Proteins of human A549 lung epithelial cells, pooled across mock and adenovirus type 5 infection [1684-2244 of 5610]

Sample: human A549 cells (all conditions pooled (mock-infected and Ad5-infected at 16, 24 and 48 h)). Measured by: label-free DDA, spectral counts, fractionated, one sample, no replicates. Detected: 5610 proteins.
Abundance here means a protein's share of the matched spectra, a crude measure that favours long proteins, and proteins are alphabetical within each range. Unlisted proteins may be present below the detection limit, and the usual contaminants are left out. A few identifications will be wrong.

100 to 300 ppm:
• AARS2, Alanine--tRNA ligase, mitochondrial
• ACOT7, Cytosolic acyl coenzyme A thioester hydrolase
• ACOX1, Peroxisomal acyl-coenzyme A oxidase 1
• AFAP1, Actin filament-associated protein 1
• AKAP1, A-kinase anchor protein 1, mitochondrial
• AKAP8, A-kinase anchor protein 8
• ALG1, Chitobiosyldiphosphodolichol beta-mannosyltransferase
• ANLN, Anillin
• ANO6, Anoctamin-6
• ANP32E, Acidic leucine-rich nuclear phosphoprotein 32 family member E
• ANTXR1, Anthrax toxin receptor 1
• ANXA8L1, Annexin A8-like protein 1
• AP1M1, AP-1 complex subunit mu-1
• ARFIP1, Arfaptin-1
• ARHGAP35, Rho GTPase-activating protein 35
• ARL6IP1, ADP-ribosylation factor-like protein 6-interacting protein 1
• ARPC1A, Actin-related protein 2/3 complex subunit 1A
• ASCC3, Activating signal cointegrator 1 complex subunit 3
• ATAD1, Outer mitochondrial transmembrane helix translocase
• ATP5F1D, ATP synthase F(1) complex subunit delta, mitochondrial
• ATP5ME, ATP synthase F(0) complex subunit e, mitochondrial
• ATP5MF, ATP synthase F(0) complex subunit f, mitochondrial
• ATP6V1C1, V-type proton ATPase subunit C 1
• ATP6V1H, V-type proton ATPase subunit H
• AXL, Tyrosine-protein kinase receptor UFO
• BAIAP2L1, BAR/IMD domain-containing adapter protein 2-like 1
• BCAM, Basal cell adhesion molecule
• BCAS2, Pre-mRNA-splicing factor SPF27
• BCAT2, Branched-chain-amino-acid aminotransferase, mitochondrial
• BOLA2, BolA-like protein 2
• BRAT1, Integrator complex assembly factor BRAT1
• CAPZA2, F-actin-capping protein subunit alpha-2
• CCDC86, Coiled-coil domain-containing protein 86
• CD59, CD59 glycoprotein
• CDK11B, Cyclin-dependent kinase 11B
• CDK5RAP3, CDK5 regulatory subunit-associated protein 3
• CDKN2AIPNL, CDKN2AIP N-terminal-like protein
• CDV3, Protein CDV3 homolog
• CEMIP2, Cell surface hyaluronidase CEMIP2
• CENPF, Centromere protein F
• CERS2, Ceramide synthase 2
• CHD3, Chromodomain-helicase-DNA-binding protein 3
• CLIC4, Chloride intracellular channel protein 4
• CLPTM1L, Lipid scramblase CLPTM1L
• CMAS, N-acylneuraminate cytidylyltransferase
• CMSS1, Protein CMSS1
• CNOT9, CCR4-NOT transcription complex subunit 9
• COPS5, COP9 signalosome complex subunit 5
• COQ8B, Atypical kinase COQ8B, mitochondrial
• CPNE1, Copine-1
• CRAT, Carnitine O-acetyltransferase
• CRK, Adapter molecule crk
• CRTAP, Cartilage-associated protein
• CTSC, Dipeptidyl peptidase 1
• CUL4A, Cullin-4A
• CYB5A, Cytochrome b5
• CYP2S1, Cytochrome P450 2S1
• DCAF13, DDB1- and CUL4-associated factor 13
• DDB2, DNA damage-binding protein 2
• DDT, D-dopachrome decarboxylase
• DDX31, ATP-dependent DNA helicase DDX31
• DDX41, Probable ATP-dependent RNA helicase DDX41
• DFFA, DNA fragmentation factor subunit alpha
• DHX16, Pre-mRNA-splicing factor ATP-dependent RNA helicase DHX16
• DIMT1, Dimethyladenosine transferase
• DNAJB1, DnaJ homolog subfamily B member 1
• DNAJB11, DnaJ homolog subfamily B member 11
• DNAJC3, DnaJ homolog subfamily C member 3
• DNAJC8, DnaJ homolog subfamily C member 8
• EEF1E1, Eukaryotic translation elongation factor 1 epsilon-1
• EHBP1L1, EH domain-binding protein 1-like protein 1
• EIF3J, Eukaryotic translation initiation factor 3 subunit J
• EPHB2, Ephrin type-B receptor 2
• ERBIN, Erbin
• ERC1, ELKS/Rab6-interacting/CAST family member 1
• ERCC6L, DNA excision repair protein ERCC-6-like
• ERMP1, Endoplasmic reticulum metallopeptidase 1
• EXOC4, Exocyst complex component 4
• EXOSC2, Exosome complex component RRP4
• EXOSC7, Exosome complex component RRP42
• FANCD2, Fanconi anemia group D2 protein
• FASTKD5, FAST kinase domain-containing protein 5, mitochondrial
• FAU, Ubiquitin-like FUBI-ribosomal protein eS30 fusion protein
• FBXO22, F-box only protein 22
• FDPS, Farnesyl pyrophosphate synthase
• FIS1, Mitochondrial fission 1 protein
• FNTA, Protein farnesyltransferase/geranylgeranyltransferase type-1 subunit alpha
• FOCAD, Focadhesin
• FXR2, RNA-binding protein FXR2
• GAA, Lysosomal alpha-glucosidase
• GALK1, Galactokinase
• GBE1, 1,4-alpha-glucan-branching enzyme
• GCLM, Glutamate--cysteine ligase regulatory subunit
• GDAP1, Ganglioside-induced differentiation-associated protein 1
• GLB1, Beta-galactosidase
• GOLGA2, Golgin subfamily A member 2
• GOLGA5, Golgin subfamily A member 5
• GOSR2, Golgi SNAP receptor complex member 2
• GPATCH4, G patch domain-containing protein 4
• GPC1, Glypican-1
• GPRC5A, Retinoic acid-induced protein 3
• GRB2, Growth factor receptor-bound protein 2
• GSN, Gelsolin
• GSS, Glutathione synthetase
• GTF2F1, General transcription factor IIF subunit 1
• GTPBP10, GTP-binding protein 10
• H1-0, Histone H1.0
• H1-10, Histone H1.10
• HACD2, Very-long-chain (3R)-3-hydroxyacyl-CoA dehydratase 2
• HEXB, Beta-hexosaminidase subunit beta
• HGH1, Protein HGH1 homolog
• HGS, Hepatocyte growth factor-regulated tyrosine kinase substrate
• HIBCH, 3-hydroxyisobutyryl-CoA hydrolase, mitochondrial
• HINT2, Adenosine 5'-monophosphoramidase HINT2
• HPCAL1, Hippocalcin-like protein 1
• IGBP1, Immunoglobulin-binding protein 1
• IMP3, U3 small nucleolar ribonucleoprotein protein IMP3
• INTS1, Integrator complex subunit 1
• INTS13, Integrator complex subunit 13
• INTS3, Integrator complex subunit 3
• INTS4, Integrator complex subunit 4
• ITGB4, Integrin beta-4
• ITPA, Inosine triphosphate pyrophosphatase
• JPT1, Jupiter microtubule associated homolog 1
• JPT2, Jupiter microtubule associated homolog 2
• KDM3B, Lysine-specific demethylase 3B
• KIDINS220, Kinase D-interacting substrate of 220 kDa
• KPNA1, Importin subunit alpha-5
• LAMP1, Lysosome-associated membrane glycoprotein 1
• LCLAT1, Lysocardiolipin acyltransferase 1
• LMAN2, Vesicular integral-membrane protein VIP36
• LPCAT1, Lysophosphatidylcholine acyltransferase 1
• LPP, Lipoma-preferred partner
• LSG1, Large subunit GTPase 1 homolog
• LSM14A, Protein LSM14 homolog A
• LSM2, U6 snRNA-associated Sm-like protein LSm2
• LUC7L, Putative RNA-binding protein Luc7-like 1
• LYAR, Cell growth-regulating nucleolar protein
• LYN, Tyrosine-protein kinase Lyn
• LYPLA1, Acyl-protein thioesterase 1
• M6PR, Cation-dependent mannose-6-phosphate receptor
• MAGED2, Melanoma-associated antigen D2
• MAP2K1, Dual specificity mitogen-activated protein kinase kinase 1
• MAP2K3, Dual specificity mitogen-activated protein kinase kinase 3
• MAP7, Ensconsin
• MAVS, Mitochondrial antiviral-signaling protein
• MBOAT7, Membrane-bound acylglycerophosphatidylinositol O-acyltransferase MBOAT7
• MED23, Mediator of RNA polymerase II transcription subunit 23
• METTL16, RNA N(6)-adenosine-methyltransferase METTL16
• MGST3, Glutathione S-transferase 3, mitochondrial
• MIA2, Melanoma inhibitory activity protein 2
• MPHOSPH10, U3 small nucleolar ribonucleoprotein protein MPP10
• MRM3, rRNA methyltransferase 3, mitochondrial
• MRPL1, Large ribosomal subunit protein uL1m
• MRPL11, Large ribosomal subunit protein uL11m
• MRPL13, Large ribosomal subunit protein uL13m
• MRPL17, Large ribosomal subunit protein bL17m
• MRPL3, Large ribosomal subunit protein uL3m
• MRPL38, Large ribosomal subunit protein mL38
• MRPL39, Large ribosomal subunit protein mL39
• MRPS16, Small ribosomal subunit protein bS16m
• MRPS25, Small ribosomal subunit protein mS25
• MRPS26, Small ribosomal subunit protein mS26
• MRPS28, Small ribosomal subunit protein bS1m
• MRPS31, Small ribosomal subunit protein mS31
• MRRF, Ribosome-recycling factor, mitochondrial
• MTX1, Metaxin-1
• MYDGF, Myeloid-derived growth factor
• MYH14, Myosin-14
• MYO19, Unconventional myosin-XIX
• NAA50, N-alpha-acetyltransferase 50
• NCOA5, Nuclear receptor coactivator 5
• NDUFA5, NADH dehydrogenase [ubiquinone] 1 alpha subcomplex subunit 5
• NDUFA6, NADH dehydrogenase [ubiquinone] 1 alpha subcomplex subunit 6
• NDUFB10, NADH dehydrogenase [ubiquinone] 1 beta subcomplex subunit 10
• NDUFV2, NADH dehydrogenase [ubiquinone] flavoprotein 2, mitochondrial
• NELFB, Negative elongation factor B
• NFS1, Cysteine desulfurase
• NHLRC2, NHL repeat-containing protein 2
• NLE1, Notchless protein homolog 1
• NNMT, Nicotinamide N-methyltransferase
• NNT, NAD(P) transhydrogenase, mitochondrial
• NOL9, Polynucleotide 5'-hydroxyl-kinase NOL9
• NRAS, GTPase NRas
• NRCAM, Neuronal cell adhesion molecule
• NRP1, Neuropilin-1
• NRP2, Neuropilin-2
• NSUN5, 28S rRNA (cytosine-C(5))-methyltransferase
• NT5DC1, 5'-nucleotidase domain-containing protein 1
• NTMT1, N-terminal Xaa-Pro-Lys N-methyltransferase 1
• NUP50, Nuclear pore complex protein Nup50
• P4HA1, Prolyl 4-hydroxylase subunit alpha-1
• PABPN1, Polyadenylate-binding protein 2
• PAPOLA, Poly(A) polymerase alpha
• PAPSS1, Bifunctional 3'-phosphoadenosine 5'-phosphosulfate synthase 1
• PCM1, Pericentriolar material 1 protein
• PCNP, PEST proteolytic signal-containing nuclear protein
• PDAP1, 28 kDa heat- and acid-stable phosphoprotein
• PDCL3, Phosducin-like protein 3
• PFDN2, Prefoldin subunit 2
• PFKM, ATP-dependent 6-phosphofructokinase, muscle type
• PFN2, Profilin-2
• PIGK, GPI-anchor transamidase
• PIGS, GPI-anchor transamidase component PIGS
• PKP3, Plakophilin-3
• PLD3, 5'-3' exonuclease PLD3
• PLRG1, Pleiotropic regulator 1
• PMM2, Phosphomannomutase 2
• PMPCB, Mitochondrial-processing peptidase subunit beta
• PNKP, Bifunctional polynucleotide phosphatase/kinase
• POLD2, DNA polymerase delta subunit 2
• POLE3, DNA polymerase epsilon subunit 3
• POLR1G, DNA-directed RNA polymerase I subunit RPA34
• POLR2C, DNA-directed RNA polymerase II subunit RPB3
• POLR2H, DNA-directed RNA polymerases I, II, and III subunit RPABC3
• POTEJ, POTE ankyrin domain family member J
• PPIL1, Peptidyl-prolyl cis-trans isomerase-like 1
• PPME1, Protein phosphatase methylesterase 1
• PPP1R10, Serine/threonine-protein phosphatase 1 regulatory subunit 10
• PPP2R5C, Serine/threonine-protein phosphatase 2A 56 kDa regulatory subunit gamma isoform
• PPP5C, Serine/threonine-protein phosphatase 5
• PPT1, Palmitoyl-protein thioesterase 1
• PREP, Prolyl endopeptidase
• PRIM2, DNA primase large subunit
• PSMD10, 26S proteasome non-ATPase regulatory subunit 10
• PSMD9, 26S proteasome non-ATPase regulatory subunit 9
• PSME3IP1, PSME3-interacting protein
• PTBP3, Polypyrimidine tract-binding protein 3
• PTPA, Serine/threonine-protein phosphatase 2A activator
• PXN, Paxillin
• QNG1, Queuosine 5'-phosphate N-glycosylase/hydrolase
• RAB8A, Ras-related protein Rab-8A
• RAD21, Double-strand-break repair protein rad21 homolog
• RAE1, mRNA export factor RAE1
• RANBP3, Ran-binding protein 3
• RAVER1, Ribonucleoprotein PTB-binding 1
• RBBP4, Histone-binding protein RBBP4
• RBM17, Splicing factor 45
• RBM27, RNA-binding protein 27
• RFC3, Replication factor C subunit 3
• RFC4, Replication factor C subunit 4
• RHEB, GTP-binding protein Rheb
• RNPS1, RNA-binding protein with serine-rich domain 1
• RPA3, Replication protein A 14 kDa subunit
• RPAP3, RNA polymerase II-associated protein 3
• RPL37, Large ribosomal subunit protein eL37
• RPP30, Ribonuclease P protein subunit p30
• RRP15, RRP15-like protein
• SCAF4, SR-related and CTD-associated factor 4
• SCAMP3, Secretory carrier-associated membrane protein 3
• SEC24A, Protein transport protein Sec24A
• SEC63, Translocation protein SEC63 homolog
• SEH1L, Nucleoporin SEH1
• SEPHS1, Selenide, water dikinase 1
• SETD3, Actin-histidine N-methyltransferase
• SF3B4, Splicing factor 3B subunit 4
• SF3B6, Splicing factor 3B subunit 6
• SGPL1, Sphingosine-1-phosphate lyase 1
• SGTA, Small glutamine-rich tetratricopeptide repeat-containing protein alpha
• SH3GL1, Endophilin-A2
• SH3KBP1, SH3 domain-containing kinase-binding protein 1
• SIN3A, Paired amphipathic helix protein Sin3a
• SIPA1L3, Signal-induced proliferation-associated 1-like protein 3
• SKIC3, Superkiller complex protein 3
• SLC27A4, Long-chain fatty acid transport protein 4
• SLC7A11, Cystine/glutamate transporter
• SMAD3, Mothers against decapentaplegic homolog 3
• SMAP, Small acidic protein
• SMARCB1, SWI/SNF-related matrix-associated actin-dependent regulator of chromatin subfamily B member 1
• SMARCE1, SWI/SNF-related matrix-associated actin-dependent regulator of chromatin subfamily E member 1
• SMC6, Structural maintenance of chromosomes protein 6
• SMPD4, Sphingomyelin phosphodiesterase 4
• SNRPE, Small nuclear ribonucleoprotein E
• SNTB2, Beta-2-syntrophin
• SNX2, Sorting nexin-2
• SPATS2L, SPATS2-like protein
• SPECC1, Cytospin-B
• SPTLC2, Serine palmitoyltransferase 2
• SRI, Sorcin
• SRPK1, SRSF protein kinase 1
• SRPK2, SRSF protein kinase 2
• SRSF5, Serine/arginine-rich splicing factor 5
• SSR1, Translocon-associated protein subunit alpha
• STAU1, Double-stranded RNA-binding protein Staufen homolog 1
• STIM1, Stromal interaction molecule 1
• STK24, Serine/threonine-protein kinase 24
• STOM, Stomatin
• SUMF2, Inactive C-alpha-formylglycine-generating enzyme 2
• SUMO1, Small ubiquitin-related modifier 1
• SUZ12, Polycomb protein SUZ12
• SWAP70, Switch-associated protein 70
• SYAP1, Synapse-associated protein 1
• SYNM, Synemin
• TFB2M, Dimethyladenosine transferase 2, mitochondrial
• TFG, Protein TFG
• THOC1, THO complex subunit 1
• THUMPD1, THUMP domain-containing protein 1
• TIMM10, Mitochondrial import inner membrane translocase subunit Tim10
• TIMM13, Mitochondrial import inner membrane translocase subunit Tim13
• TIMM8A, Mitochondrial import inner membrane translocase subunit Tim8 A
• TIPRL, TIP41-like protein
• TK1, Thymidine kinase, cytosolic
• TMED7, Transmembrane emp24 domain-containing protein 7
• TMEM43, Transmembrane protein 43
• TMTC3, Protein O-mannosyl-transferase TMTC3
• TMX2, Thioredoxin-related transmembrane protein 2
• TOMM22, Mitochondrial import receptor subunit TOM22 homolog
• TOR1B, Torsin-1B
• TPD52, Tumor protein D52
• TRA2A, Transformer-2 protein homolog alpha
• TRMT112, Multifunctional methyltransferase subunit TRM112-like protein
• TRMT61A, tRNA (adenine(58)-N(1))-methyltransferase catalytic subunit TRMT61A
• TRNT1, CCA tRNA nucleotidyltransferase 1, mitochondrial
• TTC1, Tetratricopeptide repeat protein 1
• UBA6, Ubiquitin-like modifier-activating enzyme 6
• UBE2K, Ubiquitin-conjugating enzyme E2 K
• UBE2L3, Ubiquitin-conjugating enzyme E2 L3
• UBE2O, (E3-independent) E2 ubiquitin-conjugating enzyme
• UBE3C, Ubiquitin-protein ligase E3C
• UBQLN1, Ubiquilin-1
• UCK2, Uridine-cytidine kinase 2
• UFD1, Ubiquitin recognition factor in ER-associated degradation protein 1
• USP3, Ubiquitin carboxyl-terminal hydrolase 3
• UTP25, U3 small nucleolar RNA-associated protein 25 homolog
• UTP3, Something about silencing protein 10
• UTP6, U3 small nucleolar RNA-associated protein 6 homolog
• VRK1, Serine/threonine-protein kinase VRK1
• YBX3, Y-box-binding protein 3
• YTHDF3, YTH domain-containing family protein 3
• ZCCHC8, Zinc finger CCHC domain-containing protein 8
• ZW10, Centromere/kinetochore protein zw10 homolog

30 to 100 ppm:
• ABR, Active breakpoint cluster region-related protein
• ACBD5, Acyl-CoA-binding domain-containing protein 5
• ADAM9, Disintegrin and metalloproteinase domain-containing protein 9
• ADD2, Beta-adducin
• ADI1, Acireductone dioxygenase
• ADK, Adenosine kinase
• AGPAT5, 1-acyl-sn-glycerol-3-phosphate acyltransferase epsilon
• AIP, AH receptor-interacting protein
• AK1, Adenylate kinase isoenzyme 1
• ALDH16A1, Aldehyde dehydrogenase family 16 member A1
• ALDH5A1, Succinate-semialdehyde dehydrogenase, mitochondrial
• ANAPC1, Anaphase-promoting complex subunit 1
• AP1B1, AP-1 complex subunit beta-1
• ARF5, ADP-ribosylation factor 5
• ASAH1, Acid ceramidase
• ATP6V1E1, V-type proton ATPase subunit E 1
• ATP6V1G1, V-type proton ATPase subunit G 1
• ATXN10, Ataxin-10
• ATXN2, Ataxin-2
• B4GALT1, Beta-1,4-galactosyltransferase 1
• BID, BH3-interacting domain death agonist
• BRD3, Bromodomain-containing protein 3
• BTAF1, TATA-binding protein-associated factor 172
• CARS2, Probable cysteine--tRNA ligase, mitochondrial
• CCDC124, Coiled-coil domain-containing protein 124
• CD151, CD151 antigen
• CD2BP2, CD2 antigen cytoplasmic tail-binding protein 2
• CDK2, Cyclin-dependent kinase 2
• CHMP4B, Charged multivesicular body protein 4b
• CHTOP, Chromatin target of PRMT1 protein
• CIAO1, Probable cytosolic iron-sulfur protein assembly protein CIAO1
• CIAPIN1, Anamorsin
• CISD1, CDGSH iron-sulfur domain-containing protein 1
• CLASP2, CLIP-associating protein 2
• CNN3, Calponin-3
• CPLX2, Complexin-2
• CSK, Tyrosine-protein kinase CSK
• CSNK2A2, Casein kinase II subunit alpha'
• CSTF1, Cleavage stimulation factor subunit 1
• CTSA, Lysosomal protective protein
• CTSZ, Cathepsin Z
• DCTPP1, dCTP pyrophosphatase 1
• DCXR, L-xylulose reductase
• DDX20, Probable ATP-dependent RNA helicase DDX20
• DDX51, ATP-dependent RNA helicase DDX51
• DHX8, ATP-dependent RNA helicase DHX8
• DNAJC11, DnaJ homolog subfamily C member 11
• DOCK5, Dedicator of cytokinesis protein 5
• DUSP3, Dual specificity protein phosphatase 3
• EFL1, Elongation factor-like GTPase 1
• EIF2B1, Translation initiation factor eIF2B subunit alpha
• EIF2B4, Translation initiation factor eIF2B subunit delta
• ENO2, Gamma-enolase
• EXOC7, Exocyst complex component 7
• EXOSC1, Exosome complex component CSL4
• EXOSC6, Exosome complex component MTR3
• FAM3C, Protein FAM3C
• FAM50A, Protein FAM50A
• FIP1L1, Pre-mRNA 3'-end-processing factor FIP1
• FKBP15, FK506-binding protein 15
• FKBP8, Peptidyl-prolyl cis-trans isomerase FKBP8
• FMR1, Fragile X messenger ribonucleoprotein 1
• GALNT7, N-acetylgalactosaminyltransferase 7
• GBA1, Lysosomal acid glucosylceramidase
• GET4, Golgi to ER traffic protein 4 homolog
• GIPC1, PDZ domain-containing protein GIPC1
• GLYR1, Cytokine-like nuclear factor N-PAC
• GOLGA1, Golgin subfamily A member 1
• GOLPH3, Golgi phosphoprotein 3
• GOLT1B, Vesicle transport protein GOT1B
• GOSR1, Golgi SNAP receptor complex member 1
• GPKOW, G-patch domain and KOW motifs-containing protein
• GTF3C5, General transcription factor 3C polypeptide 5
• H3-7, Histone H3-7
• HCCS, Holocytochrome c-type synthase
• HDGFL2, Hepatoma-derived growth factor-related protein 2
• HECTD1, E3 ubiquitin-protein ligase HECTD1
• HLA-A, HLA class I histocompatibility antigen, A alpha chain
• HLTF, Helicase-like transcription factor
• HOOK3, Protein Hook homolog 3
• IAH1, Isoamyl acetate-hydrolyzing esterase 1 homolog
• IL18, Interleukin-18
• IRF2BP2, Interferon regulatory factor 2-binding protein 2
• ISOC2, Isochorismatase domain-containing protein 2
• IWS1, Protein IWS1 homolog
• KNTC1, Kinetochore-associated protein 1
• L2HGDH, L-2-hydroxyglutarate dehydrogenase, mitochondrial
• LARP4B, La-related protein 4B
• LARS2, Leucine--tRNA ligase, mitochondrial
• LEMD2, LEM domain-containing protein 2
• LEMD3, Inner nuclear membrane protein Man1
• LIMA1, LIM domain and actin-binding protein 1
• LIMCH1, LIM and calponin homology domains-containing protein 1
• LIMS1, LIM and senescent cell antigen-like-containing domain protein 1
• LMCD1, LIM and cysteine-rich domains protein 1
• LMF2, Lipase maturation factor 2
• LRBA, Lipopolysaccharide-responsive and beige-like anchor protein
• LRRFIP2, Leucine-rich repeat flightless-interacting protein 2
• LSM4, U6 snRNA-associated Sm-like protein LSm4
• LSM8, U6 snRNA-associated Sm-like protein LSm8
• MAD1L1, Mitotic spindle assembly checkpoint protein MAD1
• MAGT1, Dolichyl-diphosphooligosaccharide--protein glycosyltransferase subunit MAGT1
• MAK16, Protein MAK16 homolog
• ME3, NADP-dependent malic enzyme, mitochondrial
• MED1, Mediator of RNA polymerase II transcription subunit 1
• METTL1, tRNA (guanine-N(7)-)-methyltransferase
• MFF, Mitochondrial fission factor
• MID1, E3 ubiquitin-protein ligase Midline-1
• MINPP1, Multiple inositol polyphosphate phosphatase 1
• MON2, Protein MON2 homolog
• MRPL24, Large ribosomal subunit protein uL24m
• MRPL43, Large ribosomal subunit protein mL43
• MRPL49, Large ribosomal subunit protein mL49
• MRPS18A, Large ribosomal subunit protein mL66
• MRPS6, Small ribosomal subunit protein bS6m
• MSH3, DNA mismatch repair protein Msh3
• MTPAP, Poly(A) RNA polymerase, mitochondrial
• MYG1, MYG1 exonuclease
• MYO5A, Unconventional myosin-Va
• NAXE, NAD(P)H-hydrate epimerase
• NDUFA12, NADH dehydrogenase [ubiquinone] 1 alpha subcomplex subunit 12
• NDUFA4, Cytochrome c oxidase subunit NDUFA4
• NDUFA8, NADH dehydrogenase [ubiquinone] 1 alpha subcomplex subunit 8
• NDUFAF2, NADH dehydrogenase [ubiquinone] 1 alpha subcomplex assembly factor 2
• NDUFB9, NADH dehydrogenase [ubiquinone] 1 beta subcomplex subunit 9
• NELFCD, Negative elongation factor C/D
• NF1, Neurofibromin
• NGDN, Neuroguidin
• NHP2, H/ACA ribonucleoprotein complex subunit 2
• NLRP2, NACHT, LRR and PYD domains-containing protein 2
• NMD3, 60S ribosomal export protein NMD3
• NME4, Nucleoside diphosphate kinase, mitochondrial
• NPC1, NPC intracellular cholesterol transporter 1
• NPTN, Neuroplastin
• NT5C2, Cytosolic purine 5'-nucleotidase
• NUP37, Nucleoporin Nup37
• NUTF2, Nuclear transport factor 2
• NVL, Nuclear valosin-containing protein-like
• OGFOD1, Prolyl 3-hydroxylase OGFOD1
• ORC3, Origin recognition complex subunit 3
• OXSR1, Serine/threonine-protein kinase OSR1
• PACSIN3, Protein kinase C and casein kinase substrate in neurons protein 3
• PAIP1, Polyadenylate-binding protein-interacting protein 1
• PAK2, Serine/threonine-protein kinase PAK 2
• PALS2, Protein PALS2
• PBDC1, Protein PBDC1
• PBK, Lymphokine-activated killer T-cell-originated protein kinase
• PCID2, PCI domain-containing protein 2
• PDCD2L, Programmed cell death protein 2-like
• PDCD6, Programmed cell death protein 6
• PDE12, 2',5'-phosphodiesterase 12
• PFDN4, Prefoldin subunit 4
• PFDN6, Prefoldin subunit 6
• PFKL, ATP-dependent 6-phosphofructokinase, liver type
• PGP, Glycerol-3-phosphate phosphatase
• PHIP, PH-interacting protein
• PITPNB, Phosphatidylinositol transfer protein beta isoform
• POLR1C, DNA-directed RNA polymerases I and III subunit RPAC1
• POLR2D, DNA-directed RNA polymerase II subunit RPB4
• PPID, Peptidyl-prolyl cis-trans isomerase D
• PPP1R7, Protein phosphatase 1 regulatory subunit 7
• PPP2R5E, Serine/threonine-protein phosphatase 2A 56 kDa regulatory subunit epsilon isoform
• PPP4C, Serine/threonine-protein phosphatase 4 catalytic subunit
• PPP4R2, Serine/threonine-protein phosphatase 4 regulatory subunit 2
• PRC1, Protein regulator of cytokinesis 1
• PREB, Guanine nucleotide-exchange factor SEC12
• PRKAR1A, cAMP-dependent protein kinase type I-alpha regulatory subunit
• PRKRA, Interferon-inducible double-stranded RNA-dependent protein kinase activator A
• PRMT3, Protein arginine N-methyltransferase 3
• PRPSAP1, Phosphoribosyl pyrophosphate synthase-associated protein 1
• PWP1, Periodic tryptophan protein 1 homolog
• PYM1, Partner of Y14 and mago
• QKI, KH domain-containing RNA-binding protein QKI
• RACGAP1, Rac GTPase-activating protein 1
• RAP1GDS1, Rap1 GTPase-GDP dissociation stimulator 1
• RBM12B, RNA-binding protein 12B
• RBM15, RNA-binding protein 15
• RBM34, RNA-binding protein 34
• RBM8A, RNA-binding protein 8A
• RETSAT, All-trans-retinol 13,14-reductase
• RFC2, Replication factor C subunit 2
• RHOG, Rho-related GTP-binding protein RhoG
• RHOT2, Mitochondrial Rho GTPase 2
• RIOX2, Ribosomal oxygenase 2
• RNF40, E3 ubiquitin-protein ligase BRE1B
• RPP40, Ribonuclease P protein subunit p40
• RPRD2, Regulation of nuclear pre-mRNA domain-containing protein 2
• RRP8, Ribosomal RNA-processing protein 8
• RSF1, Remodeling and spacing factor 1
• S100A13, Protein S100-A13
• SBNO1, Protein strawberry notch homolog 1
• SCRN1, Secernin-1
• SEC11A, Signal peptidase complex catalytic subunit SEC11A
• SERPINB9, Serpin B9
• SMARCAD1, SWI/SNF-related matrix-associated actin-dependent regulator of chromatin subfamily A containing DEAD/H box 1
• SMARCD2, SWI/SNF-related matrix-associated actin-dependent regulator of chromatin subfamily D member 2
• SMC5, Structural maintenance of chromosomes protein 5
• SNRPC, U1 small nuclear ribonucleoprotein C
• SNRPF, Small nuclear ribonucleoprotein F
• SNRPG, Small nuclear ribonucleoprotein G
• SNX12, Sorting nexin-12
• SNX5, Sorting nexin-5
• SRBD1, S1 RNA-binding domain-containing protein 1
• SRP9, Signal recognition particle 9 kDa protein
• SRSF11, Serine/arginine-rich splicing factor 11
• SRSF4, Serine/arginine-rich splicing factor 4
• SUGT1, Protein SGT1 homolog
• SULT1A4, Sulfotransferase 1A4
• SUN1, SUN domain-containing protein 1
• SUN2, SUN domain-containing protein 2
• TELO2, Telomere length regulation protein TEL2 homolog
• TGFBI, Transforming growth factor-beta-induced protein ig-h3
• THEM6, Protein THEM6
• TM9SF4, Transmembrane 9 superfamily member 4
• TMCO1, Calcium load-activated calcium channel
• TRIP11, Thyroid receptor-interacting protein 11
• TXNDC17, Thioredoxin domain-containing protein 17
• UBAP2, Ubiquitin-associated protein 2
• UBE2D2, Ubiquitin-conjugating enzyme E2 D2
• UBE2V1, Ubiquitin-conjugating enzyme E2 variant 1
• UBE4A, Ubiquitin conjugation factor E4 A
• UBXN1, UBX domain-containing protein 1
• UQCRQ, Cytochrome b-c1 complex subunit 8
• VPS13C, Intermembrane lipid transfer protein VPS13C
• VPS45, Vacuolar protein sorting-associated protein 45
• WASHC4, WASH complex subunit 4
• XPNPEP3, Xaa-Pro aminopeptidase 3
• YME1L1, ATP-dependent zinc metalloprotease YME1L1
• YTHDC2, 3'-5' RNA helicase YTHDC2
• ZMYND8, MYND-type zinc finger-containing chromatin reader ZMYND8